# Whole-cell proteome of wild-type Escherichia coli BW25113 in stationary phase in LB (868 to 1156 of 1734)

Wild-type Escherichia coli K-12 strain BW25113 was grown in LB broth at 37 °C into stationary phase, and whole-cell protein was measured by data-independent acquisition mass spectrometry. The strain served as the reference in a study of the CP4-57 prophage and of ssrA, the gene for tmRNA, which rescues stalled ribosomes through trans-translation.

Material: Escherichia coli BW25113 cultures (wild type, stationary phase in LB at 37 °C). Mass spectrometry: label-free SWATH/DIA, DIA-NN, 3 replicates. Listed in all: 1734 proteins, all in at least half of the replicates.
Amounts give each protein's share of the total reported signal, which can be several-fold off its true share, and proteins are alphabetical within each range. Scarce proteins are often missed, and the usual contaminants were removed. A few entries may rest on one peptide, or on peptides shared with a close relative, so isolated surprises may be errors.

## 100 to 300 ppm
Asparagine synthetase B [glutamine-hydrolyzing] (asnB)
Transcriptional regulatory protein BaeR (baeR)
Carbamoyl phosphate synthase small chain (carA)
Carboxy-S-adenosyl-L-methionine synthase (cmoA)
Multicopper oxidase CueO (cueO)
Phosphoadenosine 5'-phosphosulfate reductase (cysH)
Sulfite reductase [NADPH] flavoprotein alpha-component (cysJ)
PEP-dependent dihydroxyacetone kinase, ADP-binding subunit DhaL (dhaL)
1-deoxy-D-xylulose-5-phosphate synthase (dxs)
DNA-binding transcriptional activator EvgA (evgA)
3-ketoacyl-CoA thiolase FadA (fadA)
Formate dehydrogenase, nitrate-inducible, major subunit (fdnG/fdoG)
Formate dehydrogenase, nitrate-inducible, iron-sulfur subunit (fdnH/fdoH)
Formate dehydrogenase-O iron-sulfur subunit (fdoH)
Formate channel FocA (focA)
Dihydroneopterin triphosphate 2'-epimerase (folX)
1-phosphofructokinase (fruK)
Glycogen phosphorylase (glgP)
Bifunctional protein GlmU (glmU)
Type I restriction enzyme EcoKI methylase subunit (hsdM)
Hydrogenase-2 large chain (hybC)
3-deoxy-D-manno-octulosonate 8-phosphate phosphatase KdsC (kdsC)
Signal peptidase I (lepB)
L-2-hydroxyglutarate dehydrogenase (lhgD)
LPS-assembly protein LptD (lptD)
UDP-N-acetylglucosamine 1-carboxyvinyltransferase (murA)
UDP-N-acetylmuramoylalanine--D-glutamate ligase (murD)
Na(+)/H(+) antiporter NhaB (nhaB)
Ribonucleoside-diphosphate reductase 1 subunit beta (nrdB)
Transcriptional repressor NrdR (nrdR)
NADH-quinone oxidoreductase subunit H (nuoH)
Polyphosphate kinase (ppk)
Intermembrane transport lipoprotein PqiC (pqiC)
Nitrogen regulatory protein (ptsN)
7-carboxy-7-deazaguanine synthase (queE)
GTP cyclohydrolase-2 (ribA)
Protein-export membrane protein SecG (secG)
Iron-sulfur cluster assembly protein SufA (sufA)
Iron-sulfur cluster assembly protein SufB (sufB)
Protein tas (tas)
L-cystine transporter TcyP (tcyP)
Bifunctional aspartokinase/homoserine dehydrogenase 1 (thrA)
Trp operon repressor (trpR)
3-demethoxyubiquinol 3-hydroxylase (ubiF)
Uronate isomerase (uxaC)
Beta-1,6-galactofuranosyltransferase WbbI (wbbI)
Putative glutamate--cysteine ligase 2 (ybdK)
Endoribonuclease YbeY (ybeY)
Protein YdcF (ydcF)
Putative acid--amine ligase YgiC (ygiC)
Inorganic triphosphatase (ygiF)
Quercetin 2,3-dioxygenase (yhhW)
Uncharacterized GST-like protein YibF (yibF)
O-acetyl-ADP-ribose deacetylase (ymdB)
Thiosulfate sulfurtransferase YnjE (ynjE)
Flavodoxin YqcA (yqcA)
Cell division protein ZapD (zapD)
Zinc/cadmium/lead-transporting P-type ATPase (zntA)

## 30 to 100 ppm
Cation/acetate symporter ActP (actP)
Glutamate-pyruvate aminotransferase AlaC (alaC)
Aerobic respiration control sensor protein ArcB (arcB)
Acetylornithine deacetylase (argE)
Shikimate dehydrogenase (NADP(+)) (aroE)
N-succinylarginine dihydrolase (astB)
Succinylglutamate desuccinylase (astE)
ATP synthase subunit a (atpB)
Beta-barrel assembly-enhancing protease (bepA)
Betaine aldehyde dehydrogenase (betB)
Periplasmic beta-glucosidase (bglX)
ATP-dependent dethiobiotin synthetase BioD 2 (bioD2)
Pyruvate/proton symporter BtsT (btsT)
PTS system N,N'-diacetylchitobiose-specific EIIB component (chbB)
Coenzyme A biosynthesis bifunctional protein CoaBC (coaBC)
Phosphopantetheine adenylyltransferase (coaD)
Cytosine deaminase (codA)
2',3'-cyclic-nucleotide 2'-phosphodiesterase/3'-nucleotidase (cpdB)
Periplasmic protein CpxP (cpxP)
Catabolite repressor/activator (cra)
HTH-type transcriptional regulator CysB (cysB)
Sulfite reductase [NADPH] hemoprotein beta-component (cysI)
4-hydroxy-tetrahydrodipicolinate reductase (dapB)
Methylglyoxal reductase DkgB (dkgB)
Dimethyl sulfoxide reductase DmsA (dmsA)
Dipeptide transport ATP-binding protein DppF (dppF)
Thiol:disulfide interchange protein DsbG (dsbG)
D-serine dehydratase (dsdA)
D-aminoacyl-tRNA deacylase (dtd/tdcB)
Deoxyuridine 5'-triphosphate nucleotidohydrolase (dut)
Probable acyltransferase FabY (fabY)
3-ketoacyl-CoA thiolase FadI (fadI)
Long-chain fatty acid transport protein (fadL)
Protein FdhE (fdhE)
GTP cyclohydrolase 1 (folE)
Dihydromonapterin reductase (folM)
Transcriptional repressor FrmR (frmR)
Multiphosphoryl transfer protein (fruB)
Cell division protein FtsA (ftsA)
Cell division ATP-binding protein FtsE (ftsE)
Cell division protein FtsP (ftsP)
Glycine cleavage system transcriptional repressor (gcvR)
1,4-alpha-glucan branching enzyme GlgB (glgB)
Surface composition regulator (glgS)
Glutamine transport ATP-binding protein GlnQ (glnQ)
Hydroxyacylglutathione hydrolase GloC (gloC)
Glycerol-3-phosphate regulon repressor (glpR)
Fructose-1,6-bisphosphatase 1 class 2 (glpX)
Guanylate kinase (gmk)
Uroporphyrinogen decarboxylase (hemE)
Histidine biosynthesis bifunctional protein HisB (hisB)
Histidinol-phosphate aminotransferase (hisC)
ATP-dependent RNA helicase HrpA (hrpA)
Hexitol phosphatase A (hxpA)
Acid stress protein IbaG (ibaG)
Small heat shock protein IbpA (ibpA)
Branched-chain-amino-acid aminotransferase (ilvE)
HTH-type transcriptional regulator IscR (iscR)
Maltoporin (lamB)
LexA repressor (lexA)
Outer-membrane lipoprotein carrier protein (lolA)
Lipopolysaccharide export system permease protein LptG (lptG)
Transcriptional regulator LsrR (lsrR)
4-alpha-glucanotransferase (malQ)
Glucans biosynthesis glucosyltransferase H (mdoH)
Alpha-galactosidase (melA)
Met repressor (metJ)
Transcription-repair-coupling factor (mfd)
Galactose/methyl galactoside import permease protein MglC (mglC)
Methylglyoxal synthase (mgsA)
Intermembrane phospholipid transport system ATP-binding protein MlaF (mlaF)
tRNA-specific 2-thiouridylase MnmA (mnmA)
tRNA modification GTPase MnmE (mnmE)
Cyclic pyranopterin monophosphate synthase (moaC)
Molybdopterin synthase sulfur carrier subunit (moaD)
Molybdopterin synthase catalytic subunit (moaE)
Molybdate-binding protein ModA (modA)
Penicillin-binding protein 1B (mrcB)
ATP-dependent lipid A-core flippase (msbA)
Mlc titration factor A (mtfA)
UDP-N-acetylmuramate--L-alanine ligase (murC)
UDP-N-acetylmuramoyl-L-alanyl-D-glutamate--2,6-diaminopimelate ligase (murE)
UDP-N-acetylmuramoyl-tripeptide--D-alanyl-D-alanine ligase (murF)
UDP-N-acetylglucosamine--N-acetylmuramyl-(pentapeptide) pyrophosphoryl-undecaprenol N-acetylglucosamine transferase (murG)
N-acetylmuramic acid 6-phosphate etherase (murQ)
Nicotinate-nucleotide pyrophosphorylase [carboxylating] (nadC)
Trifunctional NAD biosynthesis/regulator protein NadR (nadR)
DNA-binding transcriptional dual regulator NagC (nagC)
N-acetylneuraminate lyase (nanA)
N-acetylneuraminate anomerase NanQ (nanQ)
Respiratory nitrate reductase 2 alpha chain (narZ)
Endonuclease V (nfi)
Oxygen-insensitive NAD(P)H nitroreductase (nfsB)
Bifunctional NAD(P)H-hydrate repair enzyme Nnr (nnr)
Outer membrane porin F (ompF)
Trehalose-6-phosphate phosphatase (otsB)
DNA-binding transcriptional dual regulator OxyR (oxyR)
Phenylacetic acid degradation protein PaaY (paaY)
DNA topoisomerase 4 subunit B (parE)
Putrescine aminotransferase (patA)
Peptidyl-lysine N-acetyltransferase PatZ (patZ)
Poly(A) polymerase I (pcnB)
Pyridoxine/pyridoxamine 5'-phosphate oxidase (pdxH)
Pyridoxine 5'-phosphate synthase (pdxJ)
Pyridoxine/pyridoxal/pyridoxamine kinase (pdxK)
CDP-diacylglycerol--glycerol-3-phosphate 3-phosphatidyltransferase (pgsA)
Phosphate-specific transport system accessory protein PhoU (phoU)
1-acyl-sn-glycerol-3-phosphate acyltransferase (plsC)
Nicotinamide-nucleotide amidohydrolase PncC (pncC)
Spermidine/putrescine import ATP-binding protein PotA (potA)
Putrescine-binding periplasmic protein PotF (potF)
Phosphoenolpyruvate synthase regulatory protein (ppsR)
Intermembrane transport protein PqiB (pqiB)
Ribosomal protein L11 methyltransferase (prmA)
Glutamate 5-kinase (proB)
Proline/betaine transporter (proP)
RNA chaperone ProQ (proQ)
2-methylcitrate dehydratase (prpD)
Phosphate-binding protein PstS (pstS)
Peptidyl-tRNA hydrolase (pth)
Amidophosphoribosyltransferase (purF)
Bifunctional purine biosynthesis protein PurH (purH)
Sodium/proline symporter (putP)
5-oxoprolinase subunit B (pxpB)
5-oxoprolinase subunit C (pxpC)
Dihydroorotate dehydrogenase (quinone) (pyrD)
Orotidine 5'-phosphate decarboxylase (pyrF)
Quinone oxidoreductase 2 (qorB)
7-cyano-7-deazaguanine synthase (queC)
DNA repair protein RadA (radA)
Ribokinase (rbsK)
GTP pyrophosphokinase (relA)
Pyrimidine-specific ribonucleoside hydrolase RihA (rihA)
Non-specific ribonucleoside hydrolase RihC (rihC)
23S rRNA (guanosine-2'-O-)-methyltransferase RlmB (rlmB)
Ribosomal RNA large subunit methyltransferase I (rlmI)
Ribosomal RNA large subunit methyltransferase J (rlmJ)
Ribosomal RNA large subunit methyltransferase K/L (rlmL)
Endolytic peptidoglycan transglycosylase RlpA (rlpA)
Ribosomal large subunit pseudouridine synthase C (rluC)
Ribonuclease I (rna)
Regulator of nucleoside diphosphate kinase (rnk)
ECF RNA polymerase sigma-E factor (rpoE)
RNA polymerase sigma-54 factor (rpoN)
Regulator of sigma-E protease RseP (rseP)
Ribosomal RNA small subunit methyltransferase A (rsmA)
Ribosomal small subunit pseudouridine synthase A (rsuA)
Probable ABC transporter periplasmic-binding protein SapA (sapA)
Protein translocase subunit SecE (secE)
D-3-phosphoglycerate dehydrogenase (serA)
Probable protease SohB (sohB)
N-methyl-L-tryptophan oxidase (solA)
Polyamine aminopropyltransferase (speE)
Spermidine N(1)-acetyltransferase (speG)
Sorbitol-6-phosphate 2-dehydrogenase (srlD)
Stringent starvation protein B (sspB)
Tellurite methyltransferase (tehB)
Thymidylate synthase (thyA)
Tol-Pal system protein TolQ (tolQ)
Trk system potassium uptake protein TrkA (trkA)
tRNA (guanine-N(1)-)-methyltransferase (trmD)
Tryptophan biosynthesis protein TrpCF (trpC)
Bifunctional protein TrpGD (trpGD)
tRNA pseudouridine synthase B (truB)
tRNA pseudouridine synthase D (truD)
tRNA threonylcarbamoyladenosine biosynthesis protein TsaB (tsaB)
Threonylcarbamoyl-AMP synthase (tsaC)
tRNA N6-adenosine threonylcarbamoyltransferase (tsaD)
HTH-type transcriptional regulatory protein TyrR (tyrR)
UvrABC system protein B (uvrB)
Putative glycosyltransferase WbbK (wbbK)
UDP-N-acetyl-D-mannosamine dehydrogenase (wecC)
ECA polysaccharide chain length modulation protein (wzzE)
Exodeoxyribonuclease 7 small subunit (xseB)
D-xylose-binding periplasmic protein (xylF)
UPF0231 protein YacL (yacL)
UPF0294 protein YafD (yafD)
Protein/nucleic acid deglycase 3 (yajL)
Putative cation/proton antiporter YbaL (ybaL)
Putative RNA-binding protein YbcJ (ybcJ)
Esterase YbfF (ybfF)
Probable ATP-binding protein YbiT (ybiT)
Uncharacterized protein YcbX (ycbX)
Inner membrane protein YccF (yccF)
Protein YceI (yceI)
Uncharacterized metal-dependent hydrolase YcfH (ycfH)
Protein YcgL (ycgL)
Oxaloacetate tautomerase YcgM (ycgM)
Uncharacterized oxidoreductase YciK (yciK)
Uncharacterized protein YddH (yddH)
Protein YdeJ (ydeJ)
Protein YdhQ (ydhQ)
Uncharacterized protein YdhS (ydhS)
Uncharacterized lipoprotein YeaY (yeaY)
Probable transcriptional regulatory protein YeeN (yeeN)
Lipid kinase YegS (yegS)
Nucleoid-associated protein YejK (yejK)
UPF0352 protein YejL (yejL)
NMN amidohydrolase-like protein YfaY (yfaY)
Glutathione S-transferase YfcF (yfcF)
Disulfide-bond oxidoreductase YfcG (yfcG)
Dye-decolorizing peroxidase YfeX (yfeX)
Uncharacterized protein YfeY (yfeY)
Protein YffB (yffB)
Ancillary SecYEG translocon subunit (yfgM)
Purine nucleoside phosphorylase YfiH (yfiH)
UPF0149 protein YgfB (ygfB)
Uncharacterized protein YggN (yggN)
Pyridoxal phosphate homeostasis protein (yggS)
Probable HTH-type transcriptional regulator YhaJ (yhaJ)
Uncharacterized protein YheO (yheO)
Protein YhgF (yhgF)
Uncharacterized protein YhiI (yhiI)
Inner membrane protein YhjD (yhjD)
Protein YhjJ (yhjJ)
Uncharacterized protein YiaF (yiaF)
Uncharacterized protein YibL (yibL)
AsmA family protein YicH (yicH)
Sugar phosphatase YidA (yidA)
Medium/long-chain acyl-CoA thioesterase YigI (yigI)
Uncharacterized protein YjaG (yjaG)
Zinc chaperone YjiA (yjiA)
Esterase YpfH (ypfH)
Uncharacterized protein YpfJ (ypfJ)
Uncharacterized protein YqcC (yqcC)
Putative NAD(P)-binding protein YraR (yraR)
Uncharacterized protein YtfJ (ytfJ)
Gamma-glutamylcyclotransferase family protein YtfP (ytfP)
Cell division protein ZapA (zapA)
Zinc transport protein ZntB (zntB)
High-affinity zinc uptake system protein ZnuA (znuA)